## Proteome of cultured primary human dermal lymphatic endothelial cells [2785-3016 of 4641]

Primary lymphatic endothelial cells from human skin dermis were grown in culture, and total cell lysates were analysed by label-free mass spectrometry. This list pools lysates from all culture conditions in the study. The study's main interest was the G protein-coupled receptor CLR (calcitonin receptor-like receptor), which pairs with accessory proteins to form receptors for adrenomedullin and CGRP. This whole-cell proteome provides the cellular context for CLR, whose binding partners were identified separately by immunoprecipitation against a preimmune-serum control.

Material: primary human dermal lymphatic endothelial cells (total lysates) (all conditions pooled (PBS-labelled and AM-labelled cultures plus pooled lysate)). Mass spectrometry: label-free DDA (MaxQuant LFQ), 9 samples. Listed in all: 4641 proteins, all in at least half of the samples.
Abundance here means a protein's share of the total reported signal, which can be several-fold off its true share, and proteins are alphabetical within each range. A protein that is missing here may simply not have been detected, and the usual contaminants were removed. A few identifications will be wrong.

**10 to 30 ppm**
• BRISC complex subunit Abraxas 2 (ABRAXAS2) [Q15018]
• Adenosine deaminase (ADA) [P00813]
• Adhesion G protein-coupled receptor F5 (ADGRF5) [Q8IZF2]
• Actin filament-associated protein 1 (AFAP1) [Q8N556]
• Arf-GAP domain and FG repeat-containing protein 2 (AGFG2) [O95081]
• A-kinase anchor protein 8 (AKAP8) [O43823]
• Dolichyl-phosphate beta-glucosyltransferase (ALG5) [Q9Y673]
• Ankyrin-2 (ANK2) [Q01484]
• Brefeldin A-inhibited guanine nucleotide-exchange protein 2 (ARFGEF2) [Q9Y6D5]
• Rho GTPase-activating protein 45 (ARHGAP45) [Q92619]
• Rho guanine nucleotide exchange factor 28 (ARHGEF28) [Q8N1W1]
• Armadillo repeat-containing X-linked protein 1 (ARMCX1) [Q9P291]
• Arf-GAP with SH3 domain, ANK repeat and PH domain-containing protein 2 (ASAP2) [O43150]
• ATPase family AAA domain-containing protein 3B (ATAD3B) [Q5T9A4]
• Autophagy protein 5 (ATG5) [Q9H1Y0]
• Atlastin-2 (ATL2) [Q8NHH9]
• Serine-protein kinase ATM (ATM) [Q13315]
• Sodium/potassium-transporting ATPase subunit beta-1 (ATP1B1) [P05026]
• V-type proton ATPase subunit d 1 (ATP6V0D1) [P61421]
• Lipid droplet-regulating VLDL assembly factor AUP1 (AUP1) [Q9Y679]
• Cell death regulator Aven (AVEN) [Q9NQS1]
• BRISC and BRCA1-A complex member 1 (BABAM1) [Q9NWV8]
• BAG family molecular chaperone regulator 1 (BAG1) [Q99933]
• Bcl-2-like protein 13 (BCL2L13) [Q9BXK5]
• Vesicle transport protein SEC20 (BNIP1) [Q12981]
• Caspase-7 (CASP7) [P55210]
• Core-binding factor subunit beta (CBFB) [Q13951]
• Copper chaperone for superoxide dismutase (CCS) [O14618]
• Cdc42 effector protein 1 (CDC42EP1) [Q00587]
• Parafibromin (CDC73) [Q6P1J9]
• Cyclin-dependent kinase 4 (CDK4) [P11802]
• Cyclin-dependent kinase 7 (CDK7) [P50613]
• Protein cholesin (CHLSN) [Q9BRJ6]
• Probable cytosolic iron-sulfur protein assembly protein CIAO1 (CIAO1) [O76071]
• Protein CIP2A (CIP2A) [Q8TCG1]
• Methylosome subunit pICln (CLNS1A) [P54105]
• CCR4-NOT transcription complex subunit 3 (CNOT3) [O75175]
• Conserved oligomeric Golgi complex subunit 2 (COG2) [Q14746]
• Conserved oligomeric Golgi complex subunit 3 (COG3) [Q96JB2]
• Conserved oligomeric Golgi complex subunit 5 (COG5) [Q9UP83]
• Conserved oligomeric Golgi complex subunit 7 (COG7) [P83436]
• COMM domain-containing protein 4 (COMMD4) [Q9H0A8]
• Copine-2 (CPNE2) [Q96FN4]
• Collagen triple helix repeat-containing protein 1 (CTHRC1) [Q96CG8]
• ATP-dependent RNA helicase DDX39A (DDX39A) [O00148]
• Probable ATP-dependent RNA helicase DDX47 (DDX47) [Q9H0S4]
• D-glutamate cyclase, mitochondrial (DGLUCY) [Q7Z3D6]
• Dehydrogenase/reductase SDR family member 4 (DHRS4) [Q9BTZ2]
• DIS3-like exonuclease 2 (DIS3L2) [Q8IYB7]
• Dr1-associated corepressor (DRAP1) [Q14919]
• Probable rRNA-processing protein EBP2 (EBNA1BP2) [Q99848]
• Endoplasmic reticulum membrane protein complex subunit 7 (EMC7) [Q9NPA0]
• Endonuclease domain-containing 1 protein (ENDOD1) [O94919]
• Transcription and mRNA export factor ENY2 (ENY2) [Q9NPA8]
• Erythrocyte membrane protein band 4.1 like 3 (EPB41L3) [A8K968]
• Endoplasmic reticulum metallopeptidase 1 (ERMP1) [Q7Z2K6]
• Exosome complex component RRP41 (EXOSC4) [Q9NPD3]
• Exosome complex component MTR3 (EXOSC6) [Q5RKV6]
• F-box only protein 7 (FBXO7) [Q9Y3I1]
• Ferrochelatase, mitochondrial (FECH) [P22830]
• Ketosamine-3-kinase (FN3KRP) [Q9HA64]
• Formin-binding protein 1 (FNBP1) [Q96RU3]
• Protein farnesyltransferase subunit beta (FNTB) [P49356]
• RNA-binding protein FXR2 (FXR2) [P51116]
• Glutaryl-CoA dehydrogenase, mitochondrial (GCDH) [Q92947]
• Golgi to ER traffic protein 4 homolog (GET4) [Q7L5D6]
• Ribosome-releasing factor 2, mitochondrial (GFM2) [Q969S9]
• Alpha-galactosidase A (GLA) [P06280]
• Ganglioside GM2 activator (GM2A) [P17900]
• Golgi phosphoprotein 3 (GOLPH3) [Q9H4A6]
• Golgi SNAP receptor complex member 1 (GOSR1) [O95249]
• G-patch domain and KOW motifs-containing protein (GPKOW) [Q92917]
• Glycogen synthase kinase-3 beta (GSK3B) [P49841]
• General transcription factor IIE subunit 1 (GTF2E1) [P29083]
• Beta-glucuronidase (GUSB) [P08236]
• 2-hydroxyacyl-CoA lyase 1 (HACL1) [Q9UJ83]
• Hepatoma-derived growth factor-related protein 3 (HDGFL3) [Q9Y3E1]
• Probable E3 ubiquitin-protein ligase HERC1 (HERC1) [Q15751]
• HLA class I histocompatibility antigen, alpha chain E (HLA-E) [P13747]
• Heparan sulfate 2-O-sulfotransferase 1 (HS2ST1) [Q7LGA3]
• Estradiol 17-beta-dehydrogenase 11 (HSD17B11) [Q8NBQ5]
• Heat shock 70 kDa protein 14 (HSPA14) [Q0VDF9]
• Hsp70-binding protein 1 (HSPBP1) [Q9NZL4]
• 17S U2 SnRNP complex component HTATSF1 (HTATSF1) [O43719]
• Huntingtin-interacting protein K (HYPK) [Q9NX55]
• Inhibitor of nuclear factor kappa-B kinase subunit beta (IKBKB) [O14920]
• Importin-11 (IPO11) [Q9UI26]
• Lysine-specific demethylase 3B (KDM3B) [Q7LBC6]
• Uncharacterized protein KIAA1671 (KIAA1671) [Q9BY89]
• Kinesin-like protein KIF1B (KIF1B) [O60333]
• KIF-binding protein (KIFBP) [Q96EK5]
• Kelch-like protein 4 (KLHL4) [Q9C0H6]
• Keratin, type I cytoskeletal 19 (KRT19) [P08727]
• La-related protein 4 (LARP4) [Q71RC2]
• VIP36-like protein (LMAN2L) [Q9H0V9]
• Lipopolysaccharide-responsive and beige-like anchor protein (LRBA) [P50851]
• Leucine zipper transcription factor-like protein 1 (LZTFL1) [Q9NQ48]
• Mapk-regulated corepressor-interacting protein 1 (MCRIP1) [C9JLW8]
• Calcium uniporter protein, mitochondrial (MCU) [Q8NE86]
• Hepatocyte growth factor receptor (MET) [P08581]
• Methionine aminopeptidase 1 (METAP1) [P53582]
• tRNA (guanine-N(7)-)-methyltransferase (METTL1) [Q9UBP6]
• RING-type E3 ubiquitin transferase (MID1) [A0A087X255]
• Protein MIX23 (MIX23) [Q4VC31]
• Large ribosomal subunit protein uL16m (MRPL16) [Q9NX20]
• Large ribosomal subunit protein bL28m (MRPL28) [Q13084]
• Large ribosomal subunit protein uL30m (MRPL30) [Q8TCC3]
• Large ribosomal subunit protein mL54 (MRPL54) [Q6P161]
• Small ribosomal subunit protein uS15m (MRPS15) [P82914]
• Small ribosomal subunit protein bS1m (MRPS28) [Q9Y2Q9]
• Small ribosomal subunit protein mS34 (MRPS34) [P82930]
• DNA mismatch repair protein Msh3 (MSH3) [P20585]
• Bifunctional methylenetetrahydrofolate dehydrogenase/cyclohydrolase, mitochondrial (MTHFD2) [P13995]
• Alpha-N-acetylgalactosaminidase (NAGA) [P17050]
• NBAS subunit of NRZ tethering complex (NBAS) [A2RRP1]
• Condensin complex subunit 2 (NCAPH) [Q15003]
• NADH dehydrogenase [ubiquinone] 1 beta subcomplex subunit 6 (NDUFB6) [O95139]
• Deaminated glutathione amidase (NIT1) [Q86X76]
• Nucleoside diphosphate kinase 3 (NME3) [Q13232]
• NmrA-like family domain-containing protein 1 (NMRAL1) [Q9HBL8]
• Nucleolar complex protein 4 homolog (NOC4L) [Q9BVI4]
• Polynucleotide 5'-hydroxyl-kinase NOL9 (NOL9) [Q5SY16]
• Nucleolar protein 14 (NOP14) [P78316]
• ADP-ribose pyrophosphatase, mitochondrial (NUDT9) [Q9BW91]
• Nucleoporin NUP188 (NUP188) [Q5SRE5]
• Nuclear pore complex protein Nup50 (NUP50) [Q9UKX7]
• Nucleoporin p58/p45 (NUP58) [Q9BVL2]
• Nuclear pore glycoprotein p62 (NUP62) [P37198]
• Oxysterol-binding protein-related protein 9 (OSBPL9) [Q96SU4]
• Serine/threonine-protein kinase PAK 4 (PAK4) [O96013]
• Propionyl-CoA carboxylase beta chain, mitochondrial (PCCB) [P05166]
• Retinal rod rhodopsin-sensitive cGMP 3',5'-cyclic phosphodiesterase subunit delta (PDE6D) [O43924]
• Pyruvate dehydrogenase protein X component, mitochondrial (PDHX) [O00330]
• PDZ and LIM domain protein 2 (PDLIM2) [Q96JY6]
• Sister chromatid cohesion protein PDS5 homolog B (PDS5B) [Q9NTI5]
• Prefoldin subunit 4 (PFDN4) [Q9NQP4]
• Prefoldin subunit 5 (PFDN5) [Q99471]
• Polymerase delta-interacting protein 2 (POLDIP2) [Q9Y2S7]
• Polymerase delta-interacting protein 3 (POLDIP3) [Q9BY77]
• DNA-directed RNA polymerase I subunit RPA1 (POLR1A) [O95602]
• Peptidyl-prolyl cis-trans isomerase C (PPIC) [P45877]
• Peptidyl-prolyl cis-trans isomerase-like 4 (PPIL4) [Q8WUA2]
• Protein phosphatase 1A (PPM1A) [P35813]
• Protein phosphatase 1 regulatory subunit 21 (PPP1R21) [Q6ZMI0]
• Neurabin-2 (PPP1R9B) [Q96SB3]
• Serine/threonine-protein phosphatase 4 regulatory subunit 3A (PPP4R3A) [Q6IN85]
• PSME3-interacting protein (PSME3IP1) [Q9GZU8]
• Phosphoserine phosphatase (PSPH) [P78330]
• Pumilio homolog 3 (PUM3) [Q15397]
• Apoptosis-associated speck-like protein containing a CARD (PYCARD) [Q9ULZ3]
• Transcriptional regulator QRICH1 (QRICH1) [Q2TAL8]
• Queuine tRNA-ribosyltransferase catalytic subunit 1 (QTRT1) [Q9BXR0]
• Ras-related protein Rab-12 (RAB12) [Q6IQ22]
• Ras-related protein Rab-22A (RAB22A) [Q9UL26]
• Ras-related protein Rab-23 (RAB23) [Q9ULC3]
• Ras-related protein Rab-27A (RAB27A) [P51159]
• Ras-related protein Rab-3D (RAB3D) [O95716]
• Rab-like protein 6 (RABL6) [Q3YEC7]
• Ras-related protein Rap-1A (RAP1A) [P62834]
• RNA-binding protein 27 (RBM27) [Q9P2N5]
• RNA-binding protein with multiple splicing (RBPMS) [Q93062]
• RELT-like protein 1 (RELL1) [Q8IUW5]
• RalBP1-associated Eps domain-containing protein 1 (REPS1) [Q96D71]
• E3 ubiquitin-protein ligase BRE1A (RNF20) [Q5VTR2]
• E3 ubiquitin-protein ligase BRE1B (RNF40) [O75150]
• RNA polymerase II-associated protein 3 (RPAP3) [Q9H6T3]
• Ribose-5-phosphate isomerase (RPIA) [P49247]
• Ras-related GTP-binding protein A (RRAGA/RRAGB) [Q7L523]
• Secretory carrier-associated membrane protein 4 (SCAMP4) [Q969E2]
• Nucleoporin SEH1 (SEH1L) [Q96EE3]
• Septin-6 (SEPTIN6) [Q14141]
• Protein Shroom2 (SHROOM2) [Q13796]
• Protein Shroom4 (SHROOM4) [Q9ULL8]
• Sodium-coupled neutral amino acid symporter 2 (SLC38A2) [Q96QD8]
• Sodium/hydrogen exchanger 1 (SLC9A1) [P19634]
• Schlafen family member 5 (SLFN5) [Q08AF3]
• SWI/SNF complex subunit SMARCC1 (SMARCC1) [Q92922]
• SWI/SNF-related matrix-associated actin-dependent regulator of chromatin subfamily D member 2 (SMARCD2) [Q92925]
• SNF-related serine/threonine-protein kinase (SNRK) [Q9NRH2]
• Sorting nexin-17 (SNX17) [Q15036]
• Sorting nexin-8 (SNX8) [Q9Y5X2]
• Sterol O-acyltransferase 1 (SOAT1) [P35610]
• Sorbitol dehydrogenase (SORD) [Q00796]
• Splicing regulatory glutamine/lysine-rich protein 1 (SREK1) [Q8WXA9]
• CMP-N-acetylneuraminate-beta-galactosamide-alpha-2,3-sialyltransferase 1 (ST3GAL1) [Q11201]
• Cohesin subunit SA-2 (STAG2) [Q8N3U4]
• Signal transducer and activator of transcription 5B (STAT5B) [P51692]
• Syntaxin-18 (STX18) [Q9P2W9]
• Syntaxin-6 (STX6) [O43752]
• Syntaxin-8 (STX8) [Q9UNK0]
• Nesprin-3 (SYNE3) [Q6ZMZ3]
• Tapasin (TAPBP) [O15533]
• TBC1 domain family member 15 (TBC1D15) [C9JA93]
• TBC1 domain family member 2B (TBC1D2B) [Q9UPU7]
• Transducin beta-like protein 3 (TBL3) [Q12788]
• Ribosome quality control complex subunit TCF25 (TCF25) [Q9BQ70]
• Testis-expressed protein 264 (TEX264) [Q9Y6I9]
• Transmembrane protein 126A (TMEM126A) [Q9H061]
• Transmembrane protein 245 (TMEM245) [Q9H330]
• Cell cycle control protein 50A (TMEM30A) [Q9NV96]
• Transmembrane protein 87A (TMEM87A) [Q8NBN3]
• Tropomodulin-1 (TMOD1) [P28289]
• Transportin-2 (TNPO2) [O14787]
• TOM1-like protein 2 (TOM1L2) [Q6ZVM7]
• Torsin-1B (TOR1B) [O14657]
• Transformer-2 protein homolog alpha (TRA2A) [Q13595]
• Trafficking protein particle complex subunit 3 (TRAPPC3) [O43617]
• E3 ubiquitin-protein ligase TRIM21 (TRIM21) [P19474]
• Tripartite motif-containing protein 5 (TRIM5) [Q9C035]
• TSC22 domain family protein 4 (TSC22D4) [Q9Y3Q8]
• Elongation factor Ts, mitochondrial (TSFM) [P43897]
• Tetraspanin-9 (TSPAN9) [O75954]
• Tetratricopeptide repeat protein 27 (TTC27) [Q6P3X3]
• Thioredoxin reductase 2, mitochondrial (TXNRD2) [Q9NNW7]
• UDP-N-acetylhexosamine pyrophosphorylase-like protein 1 (UAP1L1) [Q3KQV9]
• Ubiquitin-conjugating enzyme E2 G1 (UBE2G1) [P62253]
• Ubiquitin-conjugating enzyme E2 Q1 (UBE2Q1) [Q7Z7E8]
• Ufm1-specific protease 2 (UFSP2) [Q9NUQ7]
• Ubiquinol-cytochrome c reductase complex assembly factor 2 (UQCC2) [Q9BRT2]
• Ubiquitin carboxyl-terminal hydrolase 8 (USP8) [P40818]
• Vesicle-associated membrane protein 7 (VAMP7) [P51809]
• Spermatogenesis-defective protein 39 homolog (VIPAS39) [Q9H9C1]
• Vitamin K epoxide reductase complex subunit 1-like protein 1 (VKORC1L1) [Q8N0U8]
• Vacuolar protein sorting-associated protein 11 homolog (VPS11) [Q9H270]
• Vacuolar protein sorting-associated protein 16 homolog (VPS16) [Q9H269]
• Vacuolar protein sorting-associated protein 33A (VPS33A) [Q96AX1]
• WASH complex subunit 3 (WASHC3) [Q9Y3C0]
• Ribosome biogenesis protein WDR12 (WDR12) [Q9GZL7]
• WD repeat-containing protein 36 (WDR36) [Q8NI36]
• DNA repair protein XRCC1 (XRCC1) [P18887]
• Cytoplasmic 60S subunit biogenesis factor ZNF622 (ZNF622) [Q969S3]
• Zinc finger Ran-binding domain-containing protein 2 (ZRANB2) [O95218]